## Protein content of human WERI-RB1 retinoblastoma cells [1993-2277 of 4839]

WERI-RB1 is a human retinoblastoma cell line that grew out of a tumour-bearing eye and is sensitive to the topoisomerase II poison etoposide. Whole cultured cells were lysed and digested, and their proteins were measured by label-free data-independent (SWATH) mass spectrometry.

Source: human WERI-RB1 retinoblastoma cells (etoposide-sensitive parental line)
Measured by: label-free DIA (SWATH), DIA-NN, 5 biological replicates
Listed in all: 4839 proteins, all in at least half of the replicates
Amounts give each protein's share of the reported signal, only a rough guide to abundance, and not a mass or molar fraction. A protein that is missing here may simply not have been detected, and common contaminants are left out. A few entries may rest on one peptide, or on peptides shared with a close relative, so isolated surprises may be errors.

SLC25A10: 61 ppm; PAXX: 61 ppm; CMC4: 61 ppm; SDC4: 61 ppm; GSKIP: 61 ppm; STAG2/STAG1: 61 ppm; RAE1: 61 ppm; BAIAP2: 61 ppm; PPP1R8: 61 ppm; KLC2: 61 ppm; LIG3: 60 ppm; DRG1: 60 ppm; CDKN2AIP: 60 ppm; TXLNG: 60 ppm; DYNC1LI1: 60 ppm; VPS72: 60 ppm.
IMP3: 60 ppm; BYSL: 60 ppm; MRPS34: 60 ppm; LRRC57: 60 ppm; CHMP4A: 60 ppm; TXN2: 60 ppm; TMEM9: 60 ppm; GMNN: 60 ppm; ACSL1: 60 ppm; ZNF609: 60 ppm; ACY1: 60 ppm; CDC26: 60 ppm; DAP: 60 ppm; UBA6: 60 ppm; PPP1R27: 59 ppm; QTRT1: 59 ppm.
GIGYF2: 59 ppm; TRIAP1: 59 ppm; KGD4: 59 ppm; RAB3GAP1: 59 ppm; MAPK8IP3/SPAG9: 59 ppm; SLC7A5: 59 ppm, detected in 4 of 5; RFC1: 59 ppm; APP: 59 ppm; SHTN1: 59 ppm; PALM2AKAP2: 59 ppm; PIPSL/PSMD4: 59 ppm; SEPTIN5: 59 ppm; HM13: 59 ppm; STRN: 59 ppm; SCRIB: 59 ppm; NDRG3: 59 ppm.
PRUNE1: 59 ppm; ETHE1: 59 ppm; PNP: 59 ppm; PDXK: 58 ppm; NELFE: 58 ppm; ATP6V1H: 58 ppm; ACSL3: 58 ppm; ATP1B2: 58 ppm; ECPAS: 58 ppm; MTFR1L: 58 ppm; SRP68: 58 ppm; LSM1: 58 ppm; SF3B5: 58 ppm; PES1: 58 ppm; MRPS22: 58 ppm; TTC19: 58 ppm.
OGA: 58 ppm; TP53RK: 58 ppm; NDUFA12: 58 ppm; ME3: 58 ppm; MPDU1: 58 ppm; RPRD2: 58 ppm; SUCLA2: 58 ppm; PPP1R10: 58 ppm; PDE12: 57 ppm; POLR2J/POLR2J2/POLR2J3: 57 ppm; ZNF281: 57 ppm; CENPF: 57 ppm; MTA1: 57 ppm; UBE2G2: 57 ppm; PTGR2: 57 ppm; EEF1E1: 57 ppm.
PDCD10: 57 ppm; RCOR1: 57 ppm; CES1: 57 ppm; POLD2: 57 ppm; TSG101: 57 ppm; SYF2: 57 ppm; AIF1L: 57 ppm; TLE3: 57 ppm; AP3S1: 57 ppm; PGM3: 57 ppm; VEZF1: 57 ppm; MRPS31: 57 ppm; AKT2/AKT1/AKT3: 57 ppm; PBRM1: 57 ppm; C1orf122: 57 ppm; PPP4R3A: 56 ppm.
FLOT2: 56 ppm; NUDCD2: 56 ppm; ARHGAP17: 56 ppm; MAZ: 56 ppm; SNRPB: 56 ppm; AARS2: 56 ppm; APIP: 56 ppm; POLR2A: 56 ppm; FOXK1: 56 ppm; PRRC2A: 56 ppm; MRPL18: 56 ppm; SUSD2: 56 ppm; MPP1: 56 ppm; CARS2: 56 ppm; MYO18A: 56 ppm; YTHDF1/YTHDF2/YTHDF3: 56 ppm.
AP2A1: 56 ppm; ARID3A: 56 ppm; UMPS: 55 ppm; NOMO3/NOMO1/NOMO2: 55 ppm; RRM2: 55 ppm; LRRC40: 55 ppm; PAXBP1: 55 ppm; GPC6: 55 ppm; SRPRB: 55 ppm; AFDN: 55 ppm; CBS: 55 ppm; MRPL23: 55 ppm; NDUFB7: 55 ppm; CDK5RAP3: 55 ppm; ZNF638: 55 ppm; TMED5: 55 ppm.
SEC16A: 55 ppm; PSME3IP1: 55 ppm; NDUFS7: 55 ppm; PACSIN1: 55 ppm; TAF7: 55 ppm; RPL37A/RPL37AP8: 55 ppm; CLCC1: 55 ppm; MRPS35: 55 ppm; POLR2B: 54 ppm; SUPT5H: 54 ppm; THOC2: 54 ppm; PACSIN3: 54 ppm; RAMAC: 54 ppm; NUDT1: 54 ppm; VPS29: 54 ppm; MRTO4: 54 ppm.
RAB2A/RAB2B: 54 ppm; RGS10: 54 ppm; DDX50: 54 ppm; DLGAP4: 54 ppm; AKAP8: 54 ppm; GNG8: 54 ppm; PPP6R3: 54 ppm; STAT1: 54 ppm; BCCIP: 54 ppm; SP1: 54 ppm; ASH2L: 54 ppm; STX17: 54 ppm; USF1: 54 ppm; LMAN2: 54 ppm; AKAP13: 54 ppm; HMBS: 54 ppm.
TIMM23B/TIMM23: 54 ppm; LEMD2: 54 ppm; DHPS: 54 ppm; FLNC/FLNB: 54 ppm; RRBP1: 54 ppm; SLTM: 54 ppm; ESF1: 54 ppm; MACF1: 54 ppm; ZC3H14: 54 ppm; STAU2: 53 ppm; EPB41L2: 53 ppm; DNTTIP2: 53 ppm; ATP5MK: 53 ppm; YME1L1: 53 ppm; PPM1B: 53 ppm; DUSP3: 53 ppm.
GID8: 53 ppm; RABEP1: 53 ppm; NCBP3: 53 ppm; CARM1: 53 ppm; STT3B: 53 ppm; QRICH1: 53 ppm; SAAL1: 53 ppm; RNF2: 53 ppm; POLD1: 53 ppm; PPIL4: 53 ppm; TERF2: 53 ppm; RXRG: 53 ppm; DPF2: 53 ppm; RWDD4: 53 ppm; GLB1: 53 ppm; MTX1: 53 ppm.
SREK1: 53 ppm; STT3A: 53 ppm; RS1: 53 ppm; DPP10: 52 ppm; ANXA2/ANXA2P2: 52 ppm; STUB1: 52 ppm; IMPG2: 52 ppm; MRPL1: 52 ppm; DAD1: 52 ppm; TBC1D13: 52 ppm; TACC3: 52 ppm; PLS3: 52 ppm; STX3: 52 ppm; CBX8: 52 ppm; CLASP1: 52 ppm; FAHD1: 52 ppm.
ATP1B3: 52 ppm; KIF13B: 52 ppm, detected in 4 of 5; SLC25A1: 52 ppm; SLC38A5: 52 ppm; RNASEH2A: 52 ppm; NIF3L1: 52 ppm; NIFK: 52 ppm; MCTS1: 52 ppm; BRD8: 52 ppm; LYPD2: 52 ppm; DDX19B/DDX19A: 52 ppm; FLAD1: 52 ppm; PAWR: 52 ppm; CLPX: 52 ppm; CAPNS1: 52 ppm; LIN7C: 52 ppm.
CDK9: 52 ppm; GPKOW: 51 ppm; UBAP2: 51 ppm; MOB4: 51 ppm; RRM1: 51 ppm; SCML2: 51 ppm; ZMPSTE24: 51 ppm; RNF20: 51 ppm; HNRNPLL: 51 ppm; RAB3GAP2: 51 ppm; GNAI2/GNAI1/GNAI3: 51 ppm; RAB6B/RAB6A: 51 ppm; NUP37: 51 ppm; GNL3: 51 ppm; USP39: 51 ppm; HEMK2: 51 ppm.
NRGN: 51 ppm; METAP2: 51 ppm; RFX5: 51 ppm; PSMF1: 51 ppm; OSTC: 51 ppm; SNX1: 51 ppm; EXOSC8: 51 ppm; DCX: 51 ppm; PUM1: 51 ppm; LDB1: 50 ppm; HIBADH: 50 ppm; NOL3: 50 ppm; VPS28: 50 ppm; RAB3B: 50 ppm; WDR36: 50 ppm; CCDC85C: 50 ppm.
ISCU: 50 ppm; DECR1: 50 ppm; USP48: 50 ppm; CALB1/CALB2: 50 ppm; EPN1: 50 ppm; BORCS7: 50 ppm; LSM12: 50 ppm; NCAPG: 50 ppm; LIG1: 50 ppm; ZMYND8: 50 ppm; SERPINB6: 50 ppm; POGLUT3: 50 ppm; ACBD6: 50 ppm; GATAD2A: 50 ppm; PMPCA: 50 ppm; QKI: 50 ppm.
CORO1A: 50 ppm; ATG3: 50 ppm; RBBP9: 50 ppm; CNOT3: 50 ppm; NUDT9: 50 ppm; RMDN1: 50 ppm; ATAD1: 50 ppm; SRP19: 50 ppm; SYNE2: 50 ppm; SMARCD1: 50 ppm; CHAF1B: 50 ppm; RCOR2: 49 ppm; SMAD4: 49 ppm.